Gallus gallus alpha-1,2-Mannosidase (MAN1A1)

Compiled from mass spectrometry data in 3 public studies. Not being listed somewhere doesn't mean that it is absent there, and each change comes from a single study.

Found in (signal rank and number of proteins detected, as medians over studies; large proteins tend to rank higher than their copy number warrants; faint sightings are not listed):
- liver  #1500 of 5300 (1 study)

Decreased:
- resilient vs susceptible birds, 48 h after H7N1 HPAIV infection [blood plasma of Ross 308 broiler chickens]: 2.2x (n=2)

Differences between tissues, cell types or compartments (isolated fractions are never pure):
- migrasomes (collagen) vs cell body [Gallus gallus embryo cells]: 3.3x higher (n=3)